# Proteins co-purifying with ligase-deficient TRIM25-R54P versus a TRIM25-knockout control in human 293T cells 32 h after Sindbis virus infection

TRIM25-R54P carries a RING-domain mutation that nearly abolishes E3 ligase activity, so substrates may stay bound to it. This mutant was induced with doxycycline in TRIM25-knockout 293T cells, which were infected with Sindbis virus, an alphavirus, for 32 hours. TRIM25 was then immunoprecipitated, with infected unreconstituted knockout cells as the background control.

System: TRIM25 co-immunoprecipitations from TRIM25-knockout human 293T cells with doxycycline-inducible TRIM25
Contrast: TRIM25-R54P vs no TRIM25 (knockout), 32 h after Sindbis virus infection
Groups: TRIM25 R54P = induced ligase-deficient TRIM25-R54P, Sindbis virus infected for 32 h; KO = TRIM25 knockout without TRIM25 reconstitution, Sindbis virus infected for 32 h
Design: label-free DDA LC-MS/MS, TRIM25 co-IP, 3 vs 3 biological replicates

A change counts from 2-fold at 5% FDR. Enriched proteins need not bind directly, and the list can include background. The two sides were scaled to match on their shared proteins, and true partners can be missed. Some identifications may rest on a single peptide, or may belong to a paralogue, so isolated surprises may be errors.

Of 679 proteins tested, 98 were enriched.

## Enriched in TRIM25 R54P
E3 ubiquitin/ISG15 ligase TRIM25 (TRIM25) [Q14258]: 5500×; Nucleoside diphosphate kinase A (NME1) [P15531]: 70×; Cold shock domain-containing protein E1 (CSDE1) [O75534]: 49×; DnaJ homolog subfamily A member 2 (DNAJA2) [O60884]: 28×; DnaJ homolog subfamily A member 1 (DNAJA1) [P31689]: 17×; T-complex protein 1 subunit eta (CCT7) [Q99832]: 17×; Large ribosomal subunit protein uL11m (MRPL11) [Q9Y3B7]: 17×; ATP synthase peripheral stalk subunit d, mitochondrial (ATP5PD) [O75947]: 17×; RNA-binding protein 28 (RBM28) [Q9NW13]: 16×; Cyclin-dependent kinase inhibitor 2A (CDKN2A) [P42771]: 15×; Small ribosomal subunit protein eS1 (RPS3A) [P61247]: 13×; T-complex protein 1 subunit beta (CCT2) [P78371]: 12×; Large ribosomal subunit protein eL32 (RPL32) [P62910]: 12×; Serine-threonine kinase receptor-associated protein (STRAP) [Q9Y3F4]: 11×; Zinc finger CCCH-type antiviral protein 1 (ZC3HAV1) [Q7Z2W4]: 11×; Large ribosomal subunit protein eL31 (RPL31) [P62899]: 11×; Ribosome biogenesis regulatory protein homolog (RRS1) [Q15050]: 11×; Stress-70 protein, mitochondrial (HSPA9) [P38646]: 10×; Prostaglandin E synthase 3 (PTGES3) [Q15185]: 10×; Histone H1.10 (H1-10) [Q92522]: 9.7×.
Large ribosomal subunit protein uL2 (RPL8) [P62917]: 9.6×; Heterochromatin protein 1-binding protein 3 (HP1BP3) [Q5SSJ5]: 9.1×; Large ribosomal subunit protein eL36 (RPL36) [Q9Y3U8]: 8.7×; Insulin-like growth factor 2 mRNA-binding protein 2 (IGF2BP2) [Q9Y6M1]: 8.7×; Regulator of nonsense transcripts 1 (UPF1) [Q92900]: 8.5×; Large ribosomal subunit protein eL27 (RPL27) [P61353]: 8.3×; ATPase family AAA domain-containing protein 3A (ATAD3A) [Q9NVI7]: 8×; Transcriptional activator protein Pur-alpha (PURA) [Q00577]: 8×; Large ribosomal subunit protein uL10 (RPLP0) [P05388]: 7.9×; T-complex protein 1 subunit zeta (CCT6A) [P40227]: 7.9×; mRNA export factor RAE1 (RAE1) [P78406]: 7.6×; Non-selective voltage-gated ion channel VDAC2 (VDAC2) [P45880]: 7.1×; TAR DNA-binding protein 43 (TARDBP) [Q13148]: 6.8×; Creatine kinase B-type (CKB) [P12277]: 6.8×; Serine/arginine-rich splicing factor 6 (SRSF6) [Q13247]: 6.4×; ATP-dependent RNA helicase DDX50 (DDX50) [Q9BQ39]: 6.3×; Large ribosomal subunit protein eL6 (RPL6) [Q02878]: 6.1×; Insulin-like growth factor 2 mRNA-binding protein 1 (IGF2BP1) [Q9NZI8]: 5.6×; Large ribosomal subunit protein eL28 (RPL28) [P46779]: 5.4×; RNA-binding protein 4 (RBM4) [Q9BWF3]: 5.2×.
Insulin-like growth factor 2 mRNA-binding protein 3 (IGF2BP3) [O00425]: 5.2×; Far upstream element-binding protein 3 (FUBP3) [Q96I24]: 5.2×; NF-kappa-B-repressing factor (NKRF) [O15226]: 5.2×; Nucleolar RNA helicase 2 (DDX21) [Q9NR30]: 5.1×; Large ribosomal subunit protein uL3 (RPL3) [P39023]: 5×; BAG family molecular chaperone regulator 2 (BAG2) [O95816]: 5×; 28S rRNA (cytosine(4447)-C(5))-methyltransferase (NOP2) [P46087]: 5×; Large ribosomal subunit protein eL21 (RPL21) [P46778]: 4.9×; RNA-binding protein Musashi homolog 2 (MSI2) [Q96DH6]: 4.9×; Large ribosomal subunit protein eL30 (RPL30) [P62888]: 4.7×; 60S ribosome subunit biogenesis protein NIP7 homolog (NIP7) [Q9Y221]: 4.7×; Polymerase delta-interacting protein 2 (POLDIP2) [Q9Y2S7]: 4.6×; Large ribosomal subunit protein eL29 (RPL29) [P47914]: 4.5×; Large ribosomal subunit protein eL14 (RPL14) [P50914]: 4.5×; 14-3-3 protein gamma (YWHAG) [P61981]: 4.4×; 26S proteasome regulatory subunit 6A (PSMC3) [P17980]: 4.4×; Large ribosomal subunit protein uL11 (RPL12) [P30050]: 4.3×; RNA-binding protein 34 (RBM34) [P42696]: 4.3×; Rab GDP dissociation inhibitor beta (GDI2) [P50395]: 4.2×; Large ribosomal subunit protein eL19 (RPL19) [P84098]: 4.1×.
Lupus La protein (SSB) [P05455]: 4×; Y-box-binding protein 1 (YBX1) [P67809]: 3.9×; Large ribosomal subunit protein eL8 (RPL7A) [P62424]: 3.8×; ATP-dependent RNA helicase DHX30 (DHX30) [Q7L2E3]: 3.7×; Poly(rC)-binding protein 2 (PCBP2) [Q15366]: 3.6×; Large ribosomal subunit protein P2 (RPLP2) [P05387]: 3.5×; Small ribosomal subunit protein bS6m (MRPS6) [P82932]: 3.5×; Heat shock cognate 71 kDa protein (HSPA8) [P11142]: 3.5×; Small ribosomal subunit protein eS8 (RPS8) [P62241]: 3.5×; Small ribosomal subunit protein bS16m (MRPS16) [Q9Y3D3]: 3.4×; Large ribosomal subunit protein uL4 (RPL4) [P36578]: 3.3×; 60 kDa heat shock protein, mitochondrial (HSPD1) [P10809]: 3.3×; Heterogeneous nuclear ribonucleoproteins C1/C2 (HNRNPC) [P07910]: 3.2×; Nucleolin (NCL) [P19338]: 3.2×; Polyadenylate-binding protein 4 (PABPC4) [Q13310]: 3.2×; Large ribosomal subunit protein eL13 (RPL13) [P26373]: 3.1×; Zinc finger protein 346 (ZNF346) [Q9UL40]: 3×; WD repeat-containing protein 5 (WDR5) [P61964]: 3×; Endoplasmic reticulum chaperone BiP (HSPA5) [P11021]: 3×; Large ribosomal subunit protein uL15 (RPL27A) [P46776]: 2.9×.
Probable rRNA-processing protein EBP2 (EBNA1BP2) [Q99848]: 2.9×; Small ribosomal subunit protein eS12 (RPS12) [P25398]: 2.9×; ATP-dependent RNA helicase DDX3X (DDX3X) [O00571]: 2.9×; Large ribosomal subunit protein uL23 (RPL23A) [P62750]: 2.8×; TNF receptor-associated factor 4 (TRAF4) [Q9BUZ4]: 2.7×; Pinin (PNN) [Q9H307]: 2.7×; Guanine nucleotide-binding protein-like 3 (GNL3) [Q9BVP2]: 2.6×; Ras GTPase-activating protein-binding protein 1 (G3BP1) [Q13283]: 2.5×; Splicing factor U2AF 65 kDa subunit (U2AF2) [P26368]: 2.5×; GTP-binding nuclear protein Ran (RAN) [P62826]: 2.4×; Large ribosomal subunit protein uL30 (RPL7) [P18124]: 2.3×; Large ribosomal subunit protein uL1 (RPL10A) [P62906]: 2.2×; Large ribosomal subunit protein eL20 (RPL18A) [Q02543]: 2.1×.

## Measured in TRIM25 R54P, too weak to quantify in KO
Alpha-internexin (INA) [Q16352]: 3/3 replicates; CUGBP Elav-like family member 1 (CELF1) [Q92879]: 3/3 replicates; Trifunctional purine biosynthetic protein adenosine-3 (GART) [P22102]: 3/3 replicates; Interferon-inducible double-stranded RNA-dependent protein kinase activator A (PRKRA) [O75569]: 3/3 replicates; T-complex protein 1 subunit gamma (CCT3) [P49368]: 3/3 replicates.

NME1 and the RNA-binding protein CSDE1 are the most enriched partners after the bait. The list also contains chaperones (DNAJA1, DNAJA2 and subunits of the CCT chaperonin), ZAP (ZC3HAV1), UPF1 and many ribosomal proteins. Some mitochondrial proteins are enriched as well, such as ATP5PD, MRPL11 and ATAD3A, and they may be nonspecific co-purifiers.